== PARG – Poly(ADP-ribose) glycohydrolase in Homo sapiens (entries 1 to 167 of 335) ==

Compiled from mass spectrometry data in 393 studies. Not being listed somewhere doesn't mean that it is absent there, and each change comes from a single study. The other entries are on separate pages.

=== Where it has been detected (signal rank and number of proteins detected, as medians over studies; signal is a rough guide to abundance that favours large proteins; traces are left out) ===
soleus muscle [no. 760 of 5800 (1 study)]
iPSC-derived neural stem cells (Homo sapiens with Dengue virus) [no. 460 of 1500 (1 study)]
iPSC-derived neural stem cells (Homo sapiens with Zika virus) [no. 510 of 1500 (1 study)]
LM2 cells [no. 1200 of 7400 (1 study)]
NCI-H660 cells [no. 1500 of 9500 (1 study)]
urothelial cells [no. 1600 of 7500 (1 study)]
urothelial cells (Homo sapiens with BK polyomavirus) [no. 1600 of 7500 (1 study)]
iPSC-derived neural stem cells [no. 750 of 1500 (1 study)]
CD8+ CAR-T cells [no. 1600 of 6400 (1 study)]
renal proximal tubular epithelial cells (Homo sapiens with BK polyomavirus) [no. 1900 of 7500 (1 study)]
HFFF-TERT fibroblasts (Homo sapiens with Human betaherpesvirus 5) [no. 2000 of 7800 (1 study)]
renal proximal tubular epithelial cells [no. 2000 of 7500 (1 study)]
choroid plexus organoids [no. 1900 of 6300 (1 study)]
Flp-In 293 cells [no. 2100 of 7700 (1 study)]
skeletal muscle fibers [no. 1200 of 2400 (1 study)]
NALM-6 cells [no. 2200 of 8100 (1 study)]
D283 Med cells [no. 2500 of 9600 (1 study)]
DKFZ-BT40 cells [no. 1900 of 5600 (1 study)]
HEK293A cells [no. 1700 of 4400 (1 study)]
cardiac organoids [no. 2100 of 6600 (1 study)]
JJN-3 cells [no. 2500 of 8400 (1 study)]
HFFF-TERT fibroblasts (Homo sapiens with human cytomegalovirus) [no. 2300 of 7300 (1 study)]
CHP-212 cells [no. 1200 of 1900 (1 study)]
giant cell tumor of bone cells [no. 2400 of 7000 (1 study)]
MCF7 and T47D cells [no. 2500 of 7400 (1 study)]
OE33 cells [no. 1700 of 3700 (1 study)]
SNU-423 cells [no. 2400 of 6600 (1 study)]
KBM-7 cells [no. 2500 of 7500 (1 study)]
SW620 cells [no. 2400 of 6700 (4 studies, 2300 to 3300)]
T-ALL cells [no. 2600 of 7500 (1 study)]
testis [no. 1800 of 3900 (2 studies, 240 to 3400)]
LS180 cells [no. 3100 of 11000 (1 study)]
ovarian clear cell carcinoma cells [no. 2400 of 6100 (1 study)]
HEK293 Flp-In cells [no. 2800 of 8400 (1 study)]
VL-17A cells [no. 2400 of 6100 (1 study)]
osteosarcoma cells [no. 2600 of 7100 (1 study)]
1321N1 cells [no. 3200 of 11000 (1 study)]
BT-549 cells [no. 2600 of 7000 (3 studies, 2200 to 3500)]
Kasumi-1 cells [no. 2000 of 4200 (1 study)]
A549 cells (Homo sapiens with Simian adenovirus Y25 with Severe acute respiratory syndrome coronavirus 2) [no. 2500 of 6400 (1 study)]
HT-1080 cells [no. 2900 of 8500 (2 studies, 2600 to 3300)]
RC-K8 cells [no. 2800 of 7800 (1 study)]
MDA-MB-468 cells [no. 3300 of 11000 (1 study)]
PC-3 cells [no. 2600 of 6400 (9 studies, middle half 2100 to 2700)]
GP2d cells [no. 2600 of 6200 (1 study)]
HaCaT cells (Homo sapiens with Human alphaherpesvirus 1) [no. 2500 of 5800 (1 study)]
HMy2.C1R cells [no. 2900 of 7700 (1 study)]
Hep3B2.1-7 cells [no. 2700 of 6600 (1 study)]
SUM159PT cells [no. 2700 of 6800 (2 studies, 2500 to 3000)]
induced pluripotent stem cells [no. 2900 of 7800 (11 studies, middle half 2500 to 3400)]
SNU-C5 cells (Homo sapiens with Escherichia coli) [no. 3200 of 9100 (1 study)]
MFM223 and MDA-MB-231 cells [no. 2800 of 6900 (1 study)]
EGI-1 cells [no. 2600 of 5800 (1 study)]
embryoid bodies [no. 2900 of 7200 (1 study)]
SEM cells [no. 3100 of 8100 (1 study)]
OCI-Ly1 cells [no. 3000 of 7900 (1 study)]
QBI-293 cells [no. 2800 of 7000 (1 study)]
hESC-derived organoids [no. 2900 of 7200 (1 study)]
KM12L4a cells [no. 2600 of 5600 (1 study)]
Flp-In T-REx 293 cells [no. 3200 of 8300 (1 study)]
bone marrow mesenchymal stem cells [no. 2900 of 7100 (1 study)]
cultured adipocytes [no. 2700 of 6000 (1 study)]
A673 cells [no. 2800 of 6300 (1 study)]
QH cells [no. 2100 of 3500 (1 study)]
A549-hACE2 cells (Homo sapiens with Severe acute respiratory syndrome coronavirus 2) [no. 2900 of 6700 (1 study)]
SNU-C5 cells [no. 3100 of 8000 (1 study)]
HEK293T cells [no. 3000 of 7100 (21 studies, middle half 2500 to 3700)]
A549-hACE2 cells [no. 2900 of 6700 (1 study)]
MIA PaCa-2 cells [no. 3000 of 6900 (4 studies, 2600 to 4300)]
U-87 MG cells [no. 3200 of 7900 (2 studies, 2600 to 3800)]
LS1034 cells [no. 3200 of 7900 (1 study)]
T47D cells [no. 2800 of 5700 (4 studies, 2000 to 3300)]
T-REx-293 cells [no. 3100 of 7100 (2 studies)]
pancreatic cancer cells [no. 3100 of 7000 (2 studies, 2700 to 3600)]
LX-2 cells [no. 3200 of 7300 (2 studies, 2200 to 4200)]
prostate cancer cells [no. 3700 of 9600 (1 study)]
SH-SY5Y cells [no. 3300 of 7500 (9 studies, middle half 2700 to 3800)]
K562 cells [no. 3200 of 6900 (17 studies, middle half 2600 to 3600)]
JSQ-3 cells [no. 2200 of 3300 (1 study)]
hTERT RPE-1 cells [no. 3400 of 7800 (2 studies, 2400 to 4400)]
HCCLM3 cells [no. 2900 of 5800 (1 study)]
cancer cell lines [no. 3300 of 7300 (1 study)]
colon cancer cells [no. 3000 of 6100 (1 study)]
A549-ACE2 cells (Homo sapiens with Severe acute respiratory syndrome coronavirus 2) [no. 2900 of 5700 (2 studies, 2400 to 3500)]
HK-2 cells (Homo sapiens with Severe acute respiratory syndrome coronavirus 2) [no. 2500 of 4300 (1 study)]
SW1990 cells [no. 3200 of 7000 (1 study)]
mesenchymal stem cells [no. 3200 of 6900 (2 studies, 2800 to 3600)]
osteoblasts [no. 3300 of 7100 (1 study)]
iPSC-derived endothelial cells [no. 3200 of 6700 (1 study)]
HaCaT cells [no. 3600 of 8400 (3 studies, 2400 to 3900)]
iPSC-derived cardiomyocyte differentiation culture [no. 2600 of 4400 (1 study)]
K029A cells [no. 3200 of 6600 (1 study)]
Jurkat cells [no. 3200 of 6800 (11 studies, middle half 2700 to 3700)]
Hs 578T cells [no. 2900 of 5500 (1 study)]
kidney tubular epithelial cells [no. 3800 of 9200 (1 study)]
HEK293 cells [no. 3300 of 7100 (26 studies, middle half 2700 to 4200)]
low-grade serous ovarian cancer cells [no. 2300 of 3400 (1 study)]
A549-ACE2 cells [no. 3000 of 5700 (2 studies, 2500 to 3500)]
Caco-2 cells [no. 3300 of 6800 (3 studies, 2100 to 4200)]
LNCaP cells [no. 3200 of 6400 (4 studies, 1700 to 4500)]
THP-1 macrophages [no. 3000 of 5500 (1 study)]
SCC13 cells [no. 2600 of 4400 (1 study)]
MM.1S cells [no. 3300 of 6800 (5 studies, 2800 to 4000)]
SK-MEL-28 cells [no. 4200 of 11000 (1 study)]
TIG-3 cells [no. 3300 of 6700 (1 study)]
RKO cells [no. 3400 of 7100 (4 studies, 2700 to 3900)]
Huh7 cells [no. 3800 of 8700 (4 studies, 3600 to 4900)]
MRC-5 cells [no. 3200 of 5900 (1 study)]
DU145 cells [no. 3200 of 6000 (1 study)]
MDA-MB-231 cells [no. 3300 of 6400 (13 studies, middle half 2500 to 3500)]
T24 cells [no. 3600 of 7700 (2 studies, 2300 to 5000)]
brain [no. 3300 of 6300 (1 study)]
MRC-5 cells (Homo sapiens with Simian adenovirus Y25 with Severe acute respiratory syndrome coronavirus 2) [no. 3200 of 5900 (1 study)]
cultured breast cell line [no. 3500 of 6900 (1 study)]
HCT116 cells [no. 3700 of 7800 (9 studies, middle half 3300 to 3900)]
NCI-H929 cells [no. 3800 of 8500 (1 study)]
tumor pericytes [no. 3100 of 5600 (1 study)]
HL-60 cells [no. 3100 of 5600 (2 studies, 2700 to 3600)]
cerebral organoids [no. 3600 of 7200 (4 studies, 2200 to 4900)]
HFFF2 cells (Homo sapiens with Human betaherpesvirus 5) [no. 3500 of 6800 (1 study)]
ARPE-19 cells [no. 3800 of 8300 (1 study)]
lymphoma cell lines [no. 4000 of 9100 (1 study)]
KM12C cells [no. 3500 of 6800 (1 study)]
iPSC-derived neuronal cells [no. 3700 of 7600 (1 study)]
mesangial cells [no. 3500 of 6800 (1 study)]
JeKo-1 cells [no. 3200 of 5500 (1 study)]
MEG-01 cells [no. 3700 of 7400 (1 study)]
MelJuSo cells [no. 3500 of 6700 (1 study)]
22Rv1 cells [no. 3300 of 6000 (3 studies, 2600 to 3600)]
A549 cells (Homo sapiens with Influenza A virus) [no. 4000 of 8600 (3 studies, 3800 to 5300)]
A549 cells [no. 3700 of 7300 (17 studies, middle half 3100 to 4100)]
lung [no. 4300 of 9800 (2 studies, 2700 to 6000)]
A549 cells (Homo sapiens with Influenza B virus) [no. 3200 of 5300 (1 study)]
MEL202 R625G-DEG cells [no. 3900 of 7900 (1 study)]
DLD-1 cells [no. 4200 of 8900 (3 studies, 3900 to 4600)]
induced neurons [no. 3900 of 7600 (3 studies, 3500 to 4800)]
PSN1 cells [no. 4200 of 8900 (1 study)]
neural stem cells [no. 4100 of 8400 (2 studies, 3600 to 4500)]
foreskin fibroblasts [no. 3800 of 7200 (1 study)]
HT-29 cells [no. 4000 of 8300 (4 studies, 2500 to 4500)]
U2OS cells [no. 3900 of 7700 (6 studies, 3000 to 4400)]
fibroblasts [no. 3800 of 7300 (1 study)]
NB1 cells [no. 4100 of 8300 (2 studies, 3200 to 4900)]
OV81.2 cells [no. 3800 of 7200 (1 study)]
SK-BR-3 cells [no. 3400 of 5700 (2 studies, 3100 to 3700)]
iPSC-derived astrocytes [no. 3700 of 6900 (2 studies, 3400 to 4100)]
embryonic stem cells [no. 4000 of 8100 (4 studies, 2000 to 4100)]
KM12SM cells [no. 3700 of 6700 (1 study)]
fibroblasts (Homo sapiens with human cytomegalovirus) [no. 3700 of 6600 (1 study)]
OECM-1 cells [no. 3700 of 6700 (1 study)]
HAP1 cells [no. 3800 of 7100 (9 studies, middle half 3400 to 4200)]
A375 cells [no. 4100 of 8000 (4 studies, 3600 to 4700)]
PANC-1 cells [no. 3900 of 7200 (4 studies, 3200 to 4300)]
HMC3 cells [no. 4100 of 8100 (2 studies, 2700 to 5500)]
TEX cells [no. 3800 of 6800 (1 study)]
VCaP cells [no. 3900 of 7100 (1 study)]
fibroblasts (Homo sapiens with Murine respirovirus) [no. 3900 of 7300 (1 study)]
HEK293T cells (Homo sapiens with Severe acute respiratory syndrome coronavirus 2) [no. 3300 of 5200 (1 study)]
DKFZ-BT66 cells [no. 3500 of 5700 (1 study)]
colorectal cancer organoids [no. 3700 of 6300 (2 studies, 3500 to 3900)]
COR-L24 cells [no. 4300 of 8500 (1 study)]
MDA-MB-231-LM2 cells [no. 3500 of 5600 (1 study)]
stem cell-derived cerebral organoids [no. 3500 of 5600 (1 study)]
BT-20 cells [no. 4200 of 8100 (1 study)]
glioma stem cells [no. 4300 of 8500 (2 studies, 4200 to 4300)]
NT2-D1 cells [no. 3200 of 4800 (1 study)]
trophectoderm-like cells [no. 4300 of 8600 (1 study)]